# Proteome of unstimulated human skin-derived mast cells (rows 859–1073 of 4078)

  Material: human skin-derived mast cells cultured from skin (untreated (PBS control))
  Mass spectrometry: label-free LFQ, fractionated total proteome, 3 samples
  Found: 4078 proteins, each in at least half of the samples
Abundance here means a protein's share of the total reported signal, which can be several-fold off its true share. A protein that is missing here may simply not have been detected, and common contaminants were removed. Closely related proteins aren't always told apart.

Gene	Accession	Protein name	Amount (%)
PTMA	P06454	Prothymosin alpha	0.015
ELOB	Q15370	Elongin-B	0.015
NARS1	O43776	Asparagine--tRNA ligase, cytoplasmic	0.015
SRP68	Q9UHB9	Signal recognition particle subunit SRP68	0.015
RANBP3	Q9H6Z4	Ran-binding protein 3	0.015
XAB2	Q9HCS7	Pre-mRNA-splicing factor SYF1	0.015
AP2B1	P63010	AP-2 complex subunit beta	0.015
TMF1	P82094	TATA element modulatory factor	0.015
COX5B	P10606	Cytochrome c oxidase subunit 5B, mitochondrial	0.015
BUB3	O43684	Mitotic checkpoint protein BUB3	0.015
TYMP	P19971	Thymidine phosphorylase	0.015
DDX3X	O00571	ATP-dependent RNA helicase DDX3X	0.015
ARRB1	P49407	Beta-arrestin-1	0.015
COX5A	P20674	Cytochrome c oxidase subunit 5A, mitochondrial	0.015
CYFIP1	Q7L576	Cytoplasmic FMR1-interacting protein 1	0.015
EPB41L1	Q9H4G0	Band 4.1-like protein 1	0.015
PRKAA1	Q13131	5'-AMP-activated protein kinase catalytic subunit alpha-1	0.015
UQCRFS1/UQCRFS1P1	P47985	Cytochrome b-c1 complex subunit Rieske, mitochondrial	0.015
VPS26A	O75436	Vacuolar protein sorting-associated protein 26A	0.015
CEACAM1	P13688	Cell adhesion molecule CEACAM1	0.015
NUCB2	P80303	Nucleobindin-2	0.015
H1-10	Q92522	Histone H1.10	0.015
PSMC1	P62191	26S proteasome regulatory subunit 4	0.015
RPL12	P30050	Large ribosomal subunit protein uL11	0.015
PTGS1	P23219	Prostaglandin G/H synthase 1	0.014
DNAJC13	O75165	DnaJ homolog subfamily C member 13	0.014
PRG2	P13727	Bone marrow proteoglycan	0.014
RAB5C	P51148	Ras-related protein Rab-5C	0.014
MT-CO2	P00403	Cytochrome c oxidase subunit 2	0.014
RAB38	P57729	Ras-related protein Rab-38	0.014
DOCK11	Q5JSL3	Dedicator of cytokinesis protein 11	0.014
TACC1	O75410	Transforming acidic coiled-coil-containing protein 1	0.014
SRP54	P61011	Signal recognition particle subunit SRP54	0.014
LYPLAL1	Q5VWZ2	Lysophospholipase-like protein 1	0.014
EXOC7	Q9UPT5	Exocyst complex component 7	0.014
TPP1	O14773	Tripeptidyl-peptidase 1	0.014
FER	P16591	Tyrosine-protein kinase Fer	0.014
ATP6V1B2	P21281	V-type proton ATPase subunit B, brain isoform	0.014
GNB1	P62873	Guanine nucleotide-binding protein G(I)/G(S)/G(T) subunit beta-1	0.014
SELENOH	Q8IZQ5	Selenoprotein H	0.014
DPP3	Q9NY33	Dipeptidyl peptidase 3	0.014
ETF1	P62495	Eukaryotic peptide chain release factor subunit 1	0.014
RPL10A	P62906	Large ribosomal subunit protein uL1	0.014
RPL22	P35268	Large ribosomal subunit protein eL22	0.014
API5	Q9BZZ5	Apoptosis inhibitor 5	0.014
HLA-B	P01889	HLA class I histocompatibility antigen, B alpha chain	0.014
RAP1A	P62834	Ras-related protein Rap-1A	0.014
CHD4	Q14839	Chromodomain-helicase-DNA-binding protein 4	0.014
GATA2	P23769	Endothelial transcription factor GATA-2	0.014
ARHGEF6	Q15052	Rho guanine nucleotide exchange factor 6	0.014
P4HA1	P13674	Prolyl 4-hydroxylase subunit alpha-1	0.014
DCTN3	O75935	Dynactin subunit 3	0.014
GNG2	P59768	Guanine nucleotide-binding protein G(I)/G(S)/G(O) subunit gamma-2	0.014
FXR1	P51114	RNA-binding protein FXR1	0.014
ACBD3	Q9H3P7	Golgi resident protein GCP60	0.014
SELENBP1	Q13228	Methanethiol oxidase	0.014
APOBR	Q0VD83	Apolipoprotein B receptor	0.014
PRPF19	Q9UMS4	Pre-mRNA-processing factor 19	0.014
APEH	P13798	Acylamino-acid-releasing enzyme	0.014
LIF	P15018	Leukemia inhibitory factor	0.014
PPWD1	Q96BP3	Peptidylprolyl isomerase domain and WD repeat-containing protein 1	0.014
PDS5A	Q29RF7	Sister chromatid cohesion protein PDS5 homolog A	0.014
PSMC6	P62333	26S proteasome regulatory subunit 10B	0.013
NIN	Q8N4C6	Ninein	0.013
QPRT	Q15274	Nicotinate-nucleotide pyrophosphorylase [carboxylating]	0.013
SNRPB/SNRPN	P14678	Small nuclear ribonucleoprotein-associated proteins B and B'	0.013
LONP1	P36776	Lon protease homolog, mitochondrial	0.013
GSPT1	P15170	Eukaryotic peptide chain release factor GTP-binding subunit ERF3A	0.013
FABP5	Q01469	Fatty acid-binding protein 5	0.013
ABCC4	O15439	ATP-binding cassette sub-family C member 4	0.013
COPS4	Q9BT78	COP9 signalosome complex subunit 4	0.013
SRP72	O76094	Signal recognition particle subunit SRP72	0.013
ROCK2	O75116	Rho-associated protein kinase 2	0.013
TNNI3	P19429	Troponin I, cardiac muscle	0.013
REEP5	Q00765	Receptor expression-enhancing protein 5	0.013
GATD3	P0DPI2	Glutamine amidotransferase-like class 1 domain-containing protein 3, mitochondrial	0.013
PUF60	Q9UHX1	Poly(U)-binding-splicing factor PUF60	0.013
LYN	P07948	Tyrosine-protein kinase Lyn	0.013
EIF4G2	P78344	Eukaryotic translation initiation factor 4 gamma 2	0.013
SGTA	O43765	Small glutamine-rich tetratricopeptide repeat-containing protein alpha	0.013
FAM50A	Q14320	Protein FAM50A	0.013
RAB44	Q7Z6P3	Ras-related protein Rab-44	0.013
CDK5RAP3	Q96JB5	CDK5 regulatory subunit-associated protein 3	0.013
SNRPD3	P62318	Small nuclear ribonucleoprotein Sm D3	0.013
MCM2	P49736	DNA replication licensing factor MCM2	0.013
SRP14	P37108	Signal recognition particle 14 kDa protein	0.013
ACY1	Q03154	Aminoacylase-1	0.013
PPP1R18	Q6NYC8	Phostensin	0.013
CAD	P27708	Multifunctional protein CAD	0.013
SEC24C	P53992	Protein transport protein Sec24C	0.013
DLAT	P10515	Dihydrolipoyllysine-residue acetyltransferase component of pyruvate dehydrogenase complex, mitochondrial	0.013
NIBAN1	Q9BZQ8	Protein Niban 1	0.013
TSG101	Q99816	Tumor susceptibility gene 101 protein	0.013
OSBPL8	Q9BZF1	Oxysterol-binding protein-related protein 8	0.013
SDHA	P31040	Succinate dehydrogenase [ubiquinone] flavoprotein subunit, mitochondrial	0.013
PTPN11	Q06124	Tyrosine-protein phosphatase non-receptor type 11	0.013
SH3GLB1	Q9Y371	Endophilin-B1	0.013
SNRPD2	P62316	Small nuclear ribonucleoprotein Sm D2	0.013
RO60	P10155	RNA-binding protein RO60	0.013
PSMB7	Q99436	Proteasome subunit beta type-7	0.013
RPL32	P62910	Large ribosomal subunit protein eL32	0.013
PPIP5K1	Q6PFW1	Inositol hexakisphosphate and diphosphoinositol-pentakisphosphate kinase 1	0.013
DDX46	Q7L014	Probable ATP-dependent RNA helicase DDX46	0.013
RPL27A	P46776	Large ribosomal subunit protein uL15	0.013
EIF4E	P06730	Eukaryotic translation initiation factor 4E	0.013
COPS2	P61201	COP9 signalosome complex subunit 2	0.013
FLII	Q13045	Protein flightless-1 homolog	0.013
UBA6	A0AVT1	Ubiquitin-like modifier-activating enzyme 6	0.013
AIMP2	Q13155	Aminoacyl tRNA synthase complex-interacting multifunctional protein 2	0.013
SNX3	O60493	Sorting nexin-3	0.013
SRSF9	Q13242	Serine/arginine-rich splicing factor 9	0.013
ARAP1	Q96P48	Arf-GAP with Rho-GAP domain, ANK repeat and PH domain-containing protein 1	0.013
IL16	Q14005	Pro-interleukin-16	0.013
CCDC150	Q8NCX0	Coiled-coil domain-containing protein 150	0.013
RAB10	P61026	Ras-related protein Rab-10	0.013
AP1M1	Q9BXS5	AP-1 complex subunit mu-1	0.013
STMN2	Q93045	Stathmin-2	0.013
CYB5B	O43169	Cytochrome b5 type B	0.013
GCN1	Q92616	Stalled ribosome sensor GCN1	0.013
PSMD7	P51665	26S proteasome non-ATPase regulatory subunit 7	0.012
LIPA	P38571	Lysosomal acid lipase/cholesteryl ester hydrolase	0.012
PRPF6	O94906	Pre-mRNA-processing factor 6	0.012
OPTN	Q96CV9	Optineurin	0.012
LMAN2	Q12907	Vesicular integral-membrane protein VIP36	0.012
MRPL47	Q9HD33	Large ribosomal subunit protein uL29m	0.012
PSMB3	P49720	Proteasome subunit beta type-3	0.012
TKFC	Q3LXA3	Triokinase/FMN cyclase	0.012
DNAJC7	Q99615	DnaJ homolog subfamily C member 7	0.012
SRSF7	Q16629	Serine/arginine-rich splicing factor 7	0.012
EIF4A2	Q14240	Eukaryotic initiation factor 4A-II	0.012
CDKN2AIP	Q9NXV6	CDKN2A-interacting protein	0.012
RPL35A	P18077	Large ribosomal subunit protein eL33	0.012
MVK	Q03426	Mevalonate kinase	0.012
GNAI1	P63096	Guanine nucleotide-binding protein G(i) subunit alpha-1	0.012
QKI	Q96PU8	KH domain-containing RNA-binding protein QKI	0.012
CCDC93	Q567U6	Coiled-coil domain-containing protein 93	0.012
LAMTOR5	O43504	Ragulator complex protein LAMTOR5	0.012
ERP44	Q9BS26	Endoplasmic reticulum resident protein 44	0.012
FNBP1	Q96RU3	Formin-binding protein 1	0.012
STK10	O94804	Serine/threonine-protein kinase 10	0.012
TOP1	P11387	DNA topoisomerase 1	0.012
YBX1	P67809	Y-box-binding protein 1	0.012
RPL14	P50914	Large ribosomal subunit protein eL14	0.012
RASAL3	Q86YV0	RAS protein activator like-3	0.012
HSDL2	Q6YN16	Hydroxysteroid dehydrogenase-like protein 2	0.012
MCM6	Q14566	DNA replication licensing factor MCM6	0.012
FAM136A	Q96C01	Protein FAM136A	0.012
SQOR	Q9Y6N5	Sulfide:quinone oxidoreductase, mitochondrial	0.012
VPS33A	Q96AX1	Vacuolar protein sorting-associated protein 33A	0.012
RPL18	Q07020	Large ribosomal subunit protein eL18	0.012
CUL5	Q93034	Cullin-5	0.012
RABGGTB	P53611	Geranylgeranyl transferase type-2 subunit beta	0.012
UBE2K	P61086	Ubiquitin-conjugating enzyme E2 K	0.012
FKBP3	Q00688	Peptidyl-prolyl cis-trans isomerase FKBP3	0.012
NSUN2	Q08J23	RNA cytosine C(5)-methyltransferase NSUN2	0.012
GOLGA3	Q08378	Golgin subfamily A member 3	0.012
ITPA	Q9BY32	Inosine triphosphate pyrophosphatase	0.012
PPM1G	O15355	Protein phosphatase 1G	0.012
IFI16	Q16666	Gamma-interferon-inducible protein 16	0.012
GART	P22102	Trifunctional purine biosynthetic protein adenosine-3	0.012
CAB39	Q9Y376	Calcium-binding protein 39	0.012
BZW2	Q9Y6E2	eIF5-mimic protein 1	0.012
H1-0	P07305	Histone H1.0	0.012
SSR1	P43307	Translocon-associated protein subunit alpha	0.012
CLTB	P09497	Clathrin light chain B	0.012
PDCD4	Q53EL6	Programmed cell death protein 4	0.012
TP53I3	Q53FA7	Quinone oxidoreductase PIG3	0.012
COX6C	P09669	Cytochrome c oxidase subunit 6C	0.012
FKBP4	Q02790	Peptidyl-prolyl cis-trans isomerase FKBP4	0.012
AKAP13	Q12802	A-kinase anchor protein 13	0.012
UBE2M	P61081	NEDD8-conjugating enzyme Ubc12	0.012
SLTM	Q9NWH9	SAFB-like transcription modulator	0.012
LRRC59	Q96AG4	Leucine-rich repeat-containing protein 59	0.012
BCAP29	Q9UHQ4	B-cell receptor-associated protein 29	0.012
CYRIB	Q9NUQ9	CYFIP-related Rac1 interactor B	0.012
CD63	P08962	CD63 antigen	0.012
EIF3I	Q13347	Eukaryotic translation initiation factor 3 subunit I	0.012
RAB3GAP1	Q15042	Rab3 GTPase-activating protein catalytic subunit	0.012
MBNL1	Q9NR56	Muscleblind-like protein 1	0.011
ME2	P23368	NAD-dependent malic enzyme, mitochondrial	0.011
SNX12	Q9UMY4	Sorting nexin-12	0.011
REXO2	Q9Y3B8	Oligoribonuclease, mitochondrial	0.011
ARFIP1	P53367	Arfaptin-1	0.011
STK26	Q9P289	Serine/threonine-protein kinase 26	0.011
PPP1R7	Q15435	Protein phosphatase 1 regulatory subunit 7	0.011
NAMPT	P43490	Nicotinamide phosphoribosyltransferase	0.011
MPDU1	O75352	Mannose-P-dolichol utilization defect 1 protein	0.011
BMP2K	Q9NSY1	BMP-2-inducible protein kinase	0.011
RPS17	P08708	Small ribosomal subunit protein eS17	0.011
KHDRBS1	Q07666	KH domain-containing, RNA-binding, signal transduction-associated protein 1	0.011
AP2A1	O95782	AP-2 complex subunit alpha-1	0.011
AGPS	O00116	Alkyldihydroxyacetonephosphate synthase, peroxisomal	0.011
EIF5B	O60841	Eukaryotic translation initiation factor 5B	0.011
AIP	O00170	AH receptor-interacting protein	0.011
SRP9	P49458	Signal recognition particle 9 kDa protein	0.011
MAPRE3	Q9UPY8	Microtubule-associated protein RP/EB family member 3	0.011
CLTA	P09496	Clathrin light chain A	0.011
CLASP2	O75122	CLIP-associating protein 2	0.011
SRSF6	Q13247	Serine/arginine-rich splicing factor 6	0.011
H2AC21	Q8IUE6	Histone H2A type 2-B	0.011
ATP5MG	O75964	ATP synthase F(0) complex subunit g, mitochondrial	0.011
MYH7	P12883	Myosin-7	0.011
PCNA	P12004	Proliferating cell nuclear antigen	0.011
ACOT13	Q9NPJ3	Acyl-coenzyme A thioesterase 13	0.011
HIBCH	Q6NVY1	3-hydroxyisobutyryl-CoA hydrolase, mitochondrial	0.011
TARDBP	Q13148	TAR DNA-binding protein 43	0.011
DIAPH1	O60610	Protein diaphanous homolog 1	0.011
RCC2	Q9P258	Protein RCC2	0.011
FARSA	Q9Y285	Phenylalanine--tRNA ligase alpha subunit	0.011
RSU1	Q15404	Ras suppressor protein 1	0.011
ALDH6A1	Q02252	Methylmalonate-semialdehyde/malonate-semialdehyde dehydrogenase [acylating], mitochondrial	0.011
SLK	Q9H2G2	STE20-like serine/threonine-protein kinase	0.011
QARS1	P47897	Glutamine--tRNA ligase	0.011
SPTB	P11277	Spectrin beta chain, erythrocytic	0.011
HEXIM2	Q96MH2	Protein HEXIM2	0.011